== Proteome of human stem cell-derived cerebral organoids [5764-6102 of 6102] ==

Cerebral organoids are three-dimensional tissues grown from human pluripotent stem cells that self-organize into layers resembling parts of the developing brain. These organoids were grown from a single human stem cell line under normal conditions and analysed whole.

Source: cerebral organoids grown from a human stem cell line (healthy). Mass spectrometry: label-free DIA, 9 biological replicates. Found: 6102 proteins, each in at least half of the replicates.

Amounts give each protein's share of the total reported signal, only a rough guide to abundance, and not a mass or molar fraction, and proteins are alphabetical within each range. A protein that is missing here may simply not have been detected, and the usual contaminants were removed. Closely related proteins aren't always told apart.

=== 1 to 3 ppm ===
- AAR2 (Protein AAR2 homolog)
- ACP3 (Prostatic acid phosphatase)
- ACTR6 (Actin-related protein 6)
- ADCY9 (Adenylate cyclase type 9)
- ADGRA2 (Adhesion G protein-coupled receptor A2)
- AFAP1L2 (Actin filament-associated protein 1-like 2)
- AGK (Acylglycerol kinase, mitochondrial)
- AGPAT1 (1-acyl-sn-glycerol-3-phosphate acyltransferase alpha)
- AKR1C3 (Aldo-keto reductase family 1 member C3)
- ALKBH3 (Alpha-ketoglutarate-dependent dioxygenase alkB homolog 3)
- AMOTL2 (Angiomotin-like protein 2)
- ANKLE2 (Ankyrin repeat and LEM domain-containing protein 2)
- ANO6 (Anoctamin-6)
- ANTXR1 (Anthrax toxin receptor 1)
- ARHGEF40 (Rho guanine nucleotide exchange factor 40)
- ARRDC1 (Arrestin domain-containing protein 1)
- ATG9A (Autophagy-related protein 9A)
- ATM (Serine-protein kinase ATM)
- AVL9 (Late secretory pathway protein AVL9 homolog)
- B3GNTL1 (Queuosine-tRNA galactosyltransferase)
- BBS9 (Protein PTHB1)
- BCKDK (Branched-chain alpha-ketoacid dehydrogenase kinase)
- BCORL1 (BCL-6 corepressor-like protein 1)
- BEND5 (BEN domain-containing protein 5)
- BMP7 (Bone morphogenetic protein 7)
- BMPR2 (Bone morphogenetic protein receptor type-2)
- BRSK2 (Serine/threonine-protein kinase BRSK2)
- BYSL (Bystin)
- C17orf75 (Protein Njmu-R1)
- C2CD2L (Phospholipid transfer protein C2CD2L)
- CALML4 (Calmodulin-like protein 4)
- CASKIN2 (Caskin-2)
- CCDC8 (Coiled-coil domain-containing protein 8)
- CD109 (CD109 antigen)
- CDC37L1 (Hsp90 co-chaperone Cdc37-like 1)
- CELF5/CELF4 (CUGBP Elav-like family member 5)
- CELSR3 (Cadherin EGF LAG seven-pass G-type receptor 3)
- CEP85 (Centrosomal protein of 85 kDa)
- CILP (Cartilage intermediate layer protein 1)
- CLPTM1 (Putative lipid scramblase CLPTM1)
- COL11A2 (Collagen alpha-2(XI) chain)
- COL28A1 (Collagen alpha-1(XXVIII) chain)
- CPNE6 (Copine-6)
- CRELD1 (Protein disulfide isomerase CRELD1)
- CRYBG3 (Very large A-kinase anchor protein)
- CSMD2 (CUB and sushi domain-containing protein 2)
- CUL7 (Cullin-7)
- CYP51A1 (Lanosterol 14-alpha demethylase)
- DAB2IP (Disabled homolog 2-interacting protein)
- DCAF13 (DDB1- and CUL4-associated factor 13)
- DCP1B (mRNA-decapping enzyme 1B)
- DCUN1D5 (DCN1-like protein 5)
- DHRS1 (Dehydrogenase/reductase SDR family member 1)
- DHX29 (ATP-dependent RNA helicase DHX29)
- DHX38 (Pre-mRNA-splicing factor ATP-dependent RNA helicase PRP16)
- DIPK2A (Divergent protein kinase domain 2A)
- DNAJB5 (DnaJ homolog subfamily B member 5)
- DNALI1 (Axonemal dynein light intermediate polypeptide 1)
- EIF4E2 (Eukaryotic translation initiation factor 4E type 2)
- ELL (RNA polymerase II elongation factor ELL)
- ELMO1 (Engulfment and cell motility protein 1)
- ELMO2 (Engulfment and cell motility protein 2)
- EPHA2 (Ephrin type-A receptor 2)
- ERBB2 (Receptor tyrosine-protein kinase erbB-2)
- ERCC2 (General transcription and DNA repair factor IIH helicase subunit XPD)
- ERLEC1 (Endoplasmic reticulum lectin 1)
- ESPN (Espin)
- ESS2 (Splicing factor ESS-2 homolog)
- EXOC3 (Exocyst complex component 3)
- EXOC6B (Exocyst complex component 6B)
- EXOSC10 (Exosome complex component 10)
- EXTL3 (Exostosin-like 3)
- FAM20A (Pseudokinase FAM20A)
- FAM20B (Glycosaminoglycan xylosylkinase)
- FAM91A1 (Protein FAM91A1)
- FARP2 (FERM, ARHGEF and pleckstrin domain-containing protein 2)
- FAS (Tumor necrosis factor receptor superfamily member 6)
- FBXL18 (F-box/LRR-repeat protein 18)
- FCGRT (IgG receptor FcRn large subunit p51)
- FCHO2 (F-BAR domain only protein 2)
- FGFR1OP2 (FGFR1 oncogene partner 2)
- FKBPL (FK506-binding protein-like)
- GABRB3 (Gamma-aminobutyric acid receptor subunit beta-3)
- GALNT12 (Polypeptide N-acetylgalactosaminyltransferase 12)
- GALNT7 (N-acetylgalactosaminyltransferase 7)
- GAREM1 (GRB2-associated and regulator of MAPK protein 1)
- GBP4 (Guanylate-binding protein 4)
- GHITM (Growth hormone-inducible transmembrane protein)
- GOLGA5 (Golgin subfamily A member 5)
- GON7 (EKC/KEOPS complex subunit GON7)
- GPRC5B (G-protein coupled receptor family C group 5 member B)
- HEG1 (Protein HEG homolog 1)
- HID1 (Protein HID1)
- HMGA1 (High mobility group protein HMG-I/HMG-Y)
- HMOX2 (Heme oxygenase 2)
- HOPX (Homeodomain-only protein)
- HPD (4-hydroxyphenylpyruvate dioxygenase)
- ICA1L (Islet cell autoantigen 1-like protein)
- IFI16 (Gamma-interferon-inducible protein 16)
- IFT20 (Intraflagellar transport protein 20 homolog)
- IGF1R (Insulin-like growth factor 1 receptor)
- IGFBP4 (Insulin-like growth factor-binding protein 4)
- IMPG2 (Interphotoreceptor matrix proteoglycan 2)
- INPP5F (Phosphatidylinositide phosphatase SAC2)
- INTS11 (Integrator complex subunit 11)
- IRF6 (Interferon regulatory factor 6)
- ITCH (E3 ubiquitin-protein ligase Itchy homolog)
- ITM2B (Integral membrane protein 2B)
- ITPKA (Inositol-trisphosphate 3-kinase A)
- ITPRID2 (Protein ITPRID2)
- JUN (Transcription factor Jun)
- KANK2 (KN motif and ankyrin repeat domain-containing protein 2)
- KANSL1 (KAT8 regulatory NSL complex subunit 1)
- KCTD8 (BTB/POZ domain-containing protein KCTD8)
- KDM3A (Lysine-specific demethylase 3A)
- KHNYN (Protein KHNYN)
- KIAA1549 (UPF0606 protein KIAA1549)
- KLHL13 (Kelch-like protein 13)
- KLHL36 (Kelch-like protein 36)
- LIG1 (DNA ligase 1)
- LMTK2 (Serine/threonine-protein kinase LMTK2)
- LOX (Protein-lysine 6-oxidase)
- LRRC1 (Leucine-rich repeat-containing protein 1)
- LYPD1 (Ly6/PLAUR domain-containing protein 1)
- MAEA (E3 ubiquitin-protein transferase MAEA)
- MAN2A2 (Alpha-mannosidase 2x)
- MAP4K5 (Mitogen-activated protein kinase kinase kinase kinase 5)
- MAPK11 (Mitogen-activated protein kinase 11)
- MAPK8IP1 (C-Jun-amino-terminal kinase-interacting protein 1)
- MAPKAP1 (Target of rapamycin complex 2 subunit MAPKAP1)
- MAPKAPK2 (MAP kinase-activated protein kinase 2)
- MAPKAPK3 (MAP kinase-activated protein kinase 3)
- MARK4 (MAP/microtubule affinity-regulating kinase 4)
- MB21D2 (Nucleotidyltransferase MB21D2)
- MEF2D (Myocyte-specific enhancer factor 2D)
- MGA (MAX gene-associated protein)
- MGAT5 (Alpha-1,6-mannosylglycoprotein 6-beta-N-acetylglucosaminyltransferase A)
- MMP23B (Matrix metalloproteinase-23)
- MMS19 (MMS19 nucleotide excision repair protein homolog)
- MPLKIP (M-phase-specific PLK1-interacting protein)
- MPP7 (MAGUK p55 subfamily member 7)
- MRFAP1 (MORF4 family-associated protein 1)
- MRM3 (rRNA methyltransferase 3, mitochondrial)
- MSANTD2 (Myb/SANT-like DNA-binding domain-containing protein 2)
- MTMR12 (Myotubularin-related protein 12)
- MTSS1 (Protein MTSS 1)
- MYADM (Myeloid-associated differentiation marker)
- MYCBP2 (E3 ubiquitin-protein ligase MYCBP2)
- NAA25 (N-alpha-acetyltransferase 25, NatB auxiliary subunit)
- NAB1 (NGFI-A-binding protein 1)
- NACC1 (Nucleus accumbens-associated protein 1)
- NADK (NAD kinase)
- NAT14 (Probable N-acetyltransferase 14)
- NCKAP5 (Nck-associated protein 5)
- NDUFS8 (NADH dehydrogenase [ubiquinone] iron-sulfur protein 8, mitochondrial)
- NELL1 (Protein kinase C-binding protein NELL1)
- NKIRAS1 (NF-kappa-B inhibitor-interacting Ras-like protein 1)
- NKRF (NF-kappa-B-repressing factor)
- NLRX1 (NLR family member X1)
- NOC2L (Nucleolar complex protein 2 homolog)
- NOL11 (Nucleolar protein 11)
- NOL8 (Nucleolar protein 8)
- NTN1 (Netrin-1)
- NTNG2 (Netrin-G2)
- NUDT15 (Nucleotide triphosphate diphosphatase NUDT15)
- NUDT6 (Nucleoside diphosphate-linked moiety X motif 6)
- OAF (Out at first protein homolog)
- OSTC (Oligosaccharyltransferase complex subunit OSTC)
- PAFAH2 (Platelet-activating factor acetylhydrolase 2, cytoplasmic)
- PARVA (Alpha-parvin)
- PDE1A (Dual specificity calcium/calmodulin-dependent 3',5'-cyclic nucleotide phosphodiesterase 1A)
- PDE4B (3',5'-cyclic-AMP phosphodiesterase 4B)
- PDGFD (Platelet-derived growth factor D)
- PDZD4 (PDZ domain-containing protein 4)
- PEX7 (Peroxisomal targeting signal 2 receptor)
- PHACTR3 (Phosphatase and actin regulator 3)
- PIEZO1 (Piezo-type mechanosensitive ion channel component 1)
- PIGK (GPI-anchor transamidase)
- PIK3C2A (Phosphatidylinositol 4-phosphate 3-kinase C2 domain-containing subunit alpha)
- PKNOX1 (Homeobox protein PKNOX1)
- PLSCR4 (Phospholipid scramblase 4)
- PNMA8A (Paraneoplastic antigen-like protein 8A)
- PNPLA4 (Patatin-like phospholipase domain-containing protein 4)
- POLA2 (DNA polymerase alpha subunit B)
- POLG2 (DNA polymerase subunit gamma-2)
- POLR3F (DNA-directed RNA polymerase III subunit RPC6)
- PPIL2 (RING-type E3 ubiquitin-protein ligase PPIL2)
- PRDM16 (Histone-lysine N-methyltransferase PRDM16)
- PRKN (E3 ubiquitin-protein ligase parkin)
- PROM1 (Prominin-1)
- PRRX1 (Paired mesoderm homeobox protein 1)
- PSEN1 (Presenilin-1)
- PTBP3 (Polypyrimidine tract-binding protein 3)
- PTK2B (Protein-tyrosine kinase 2-beta)
- PTMA (Prothymosin alpha)
- RAB11FIP4 (Rab11 family-interacting protein 4)
- RAB30 (Ras-related protein Rab-30)
- RARS2 (Probable arginine--tRNA ligase, mitochondrial)
- RASSF8 (Ras association domain-containing protein 8)
- RBM45 (RNA-binding protein 45)
- RBPMS (RNA-binding protein with multiple splicing)
- RDH10 (Retinol dehydrogenase 10)
- RETREG3 (Reticulophagy regulator 3)
- RFLNA (Refilin-A)
- RHPN2 (Rhophilin-2)
- RNF141 (RING finger protein 141)
- RNF34 (E3 ubiquitin-protein ligase RNF34)
- RPF1 (Ribosome production factor 1)
- RRP12 (RRP12-like protein)
- RRP8 (Ribosomal RNA-processing protein 8)
- RTKN (Rhotekin)
- RTN4RL2 (Reticulon-4 receptor-like 2)
- RUFY2 (RUN and FYVE domain-containing protein 2)
- RUSF1 (RUS family member 1)
- S100A4 (Protein S100-A4)
- SAMD11 (Sterile alpha motif domain-containing protein 11)
- SAR1B (Small COPII coat GTPase SAR1B)
- SCN2A (Sodium channel protein type 2 subunit alpha)
- SCUBE1 (Signal peptide, CUB and EGF-like domain-containing protein 1)
- SELENON (Selenoprotein N)
- SEPTIN12 (Septin-12)
- SESTD1 (SEC14 domain and spectrin repeat-containing protein 1)
- SHANK3 (SH3 and multiple ankyrin repeat domains protein 3)
- SHOC2 (Leucine-rich repeat protein SHOC-2)
- SIDT2 (SID1 transmembrane family member 2)
- SIN3B (Paired amphipathic helix protein Sin3b)
- SLBP (Histone RNA hairpin-binding protein)
- SLC27A4 (Long-chain fatty acid transport protein 4)
- SLC2A13 (Proton myo-inositol cotransporter)
- SLC9A7 (Sodium/hydrogen exchanger 7)
- SNED1 (Sushi, nidogen and EGF-like domain-containing protein 1)
- SOBP (Sine oculis-binding protein homolog)
- SORCS3 (VPS10 domain-containing receptor SorCS3)
- SOSTDC1 (Sclerostin domain-containing protein 1)
- SOX11 (Transcription factor SOX-11)
- SPHK2 (Sphingosine kinase 2)
- SRCAP (Helicase SRCAP)
- SRPRB (Signal recognition particle receptor subunit beta)
- SSR3 (Translocon-associated protein subunit gamma)
- STAG1 (Cohesin subunit SA-1)
- STAMBPL1 (AMSH-like protease)
- STAT5B (Signal transducer and activator of transcription 5B)
- SYT7 (Synaptotagmin-7)
- SYTL4 (Synaptotagmin-like protein 4)
- TAOK3 (Serine/threonine-protein kinase TAO3)
- TCF4 (Transcription factor 4)
- TCF7L2/LEF1 (Transcription factor 7-like 2)
- TEX10 (Testis-expressed protein 10)
- TFCP2L1 (Transcription factor CP2-like protein 1)
- TGFB1 (Transforming growth factor beta-1 proprotein)
- TMED4/TMED9 (Transmembrane emp24 domain-containing protein 4)
- TMEM132B (Transmembrane protein 132B)
- TMSB10 (Thymosin beta-10)
- TNPO3 (Transportin-3)
- TP53 (Cellular tumor antigen p53)
- TPX2 (Targeting protein for Xklp2)
- TRIM16 (Tripartite motif-containing protein 16)
- TRMT1L (tRNA (guanine(27)-N(2))-dimethyltransferase)
- TSEN34 (tRNA-splicing endonuclease subunit Sen34)
- TULP4 (Tubby-related protein 4)
- UBR1 (E3 ubiquitin-protein ligase UBR1)
- UCK2 (Uridine-cytidine kinase 2)
- UPF2 (Regulator of nonsense transcripts 2)
- UPF3A (Regulator of nonsense transcripts 3A)
- USP19 (Ubiquitin carboxyl-terminal hydrolase 19)
- USP22 (Ubiquitin carboxyl-terminal hydrolase 22)
- USP48 (Ubiquitin carboxyl-terminal hydrolase 48)
- USP6NL (USP6 N-terminal-like protein)
- UTP6 (U3 small nucleolar RNA-associated protein 6 homolog)
- VPS37A (Vacuolar protein sorting-associated protein 37A)
- VTI1A (Vesicle transport through interaction with t-SNAREs homolog 1A)
- VTI1B (Vesicle transport through interaction with t-SNAREs homolog 1B)
- WDR45 (WD repeat domain phosphoinositide-interacting protein 4)
- WDR53 (WD repeat-containing protein 53)
- YOD1 (Ubiquitin thioesterase OTU1)
- ZC3H10 (Zinc finger CCCH domain-containing protein 10)
- ZC3H8 (Zinc finger CCCH domain-containing protein 8)
- ZFYVE9 (Zinc finger FYVE domain-containing protein 9)
- ZNF362 (Zinc finger protein 362)
- ZNF516 (Zinc finger protein 516)
- ZNF593 (Zinc finger protein 593)
- ZNF711 (Zinc finger protein 711)
- ZNF771 (Zinc finger protein 771)
- ZNHIT2 (Zinc finger HIT domain-containing protein 2)

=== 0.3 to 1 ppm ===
- ABHD6 (Monoacylglycerol lipase ABHD6)
- ADAM22 (Disintegrin and metalloproteinase domain-containing protein 22)
- ADGRL2 (Adhesion G protein-coupled receptor L2)
- AKAP1 (A-kinase anchor protein 1, mitochondrial)
- ALDH1A2 (Retinal dehydrogenase 2)
- ANAPC7 (Anaphase-promoting complex subunit 7)
- ANKRD28 (Serine/threonine-protein phosphatase 6 regulatory ankyrin repeat subunit A)
- ATAD2B (ATPase family AAA domain-containing protein 2B)
- BAP1 (Ubiquitin carboxyl-terminal hydrolase BAP1)
- BTBD2 (BTB/POZ domain-containing protein 2)
- CDK13 (Cyclin-dependent kinase 13)
- CFAP45 (Cilia- and flagella-associated protein 45)
- CHFR (E3 ubiquitin-protein ligase CHFR)
- CNOT10 (CCR4-NOT transcription complex subunit 10)
- CRADD (Death domain-containing protein CRADD)
- DPP10 (Inactive dipeptidyl peptidase 10)
- ERMP1 (Endoplasmic reticulum metallopeptidase 1)
- FBXL20 (F-box/LRR-repeat protein 20)
- FBXO45 (F-box/SPRY domain-containing protein 1)
- FIBIN (Fin bud initiation factor homolog)
- ICE2 (Little elongation complex subunit 2)
- IFT122 (Intraflagellar transport protein 122 homolog)
- KDM5A (Lysine-specific demethylase 5A)
- LRRTM1 (Leucine-rich repeat transmembrane neuronal protein 1)
- LRRTM3 (Leucine-rich repeat transmembrane neuronal protein 3)
- MFN2 (Mitofusin-2)
- N4BP2 (NEDD4-binding protein 2)
- PCDH17 (Protocadherin-17)
- PDCD2L (Programmed cell death protein 2-like)
- PLXNB3 (Plexin-B3)
- PNMA2 (Paraneoplastic antigen Ma2)
- POLR3E (DNA-directed RNA polymerase III subunit RPC5)
- PRMT9 (Protein arginine N-methyltransferase 9)
- RALGPS2 (Ras-specific guanine nucleotide-releasing factor RalGPS2)
- RANBP6 (Ran-binding protein 6)
- RFC2 (Replication factor C subunit 2)
- RHOT2 (Mitochondrial Rho GTPase 2)
- RNPC3 (RNA-binding region-containing protein 3)
- RXRA (Retinoic acid receptor RXR-alpha)
- SLC12A9 (Solute carrier family 12 member 9)
- SLC35B2 (Adenosine 3'-phospho 5'-phosphosulfate transporter 1)
- SNX30 (Sorting nexin-30)
- STK33 (Serine/threonine-protein kinase 33)
- TAF3 (Transcription initiation factor TFIID subunit 3)
- TGS1 (Trimethylguanosine synthase)
- TMX2 (Thioredoxin-related transmembrane protein 2)
- TRIM41 (E3 ubiquitin-protein ligase TRIM41)
- TSEN54 (tRNA-splicing endonuclease subunit Sen54)
- TULP3 (Tubby-related protein 3)
- WNT5A (Protein Wnt-5a)
- XKR7 (XK-related protein 7)
- YIPF5 (Protein YIPF5)
- ZNF184 (Zinc finger protein 184)
- ZNF319 (Zinc finger protein 319)
- ZNF513 (Zinc finger protein 513)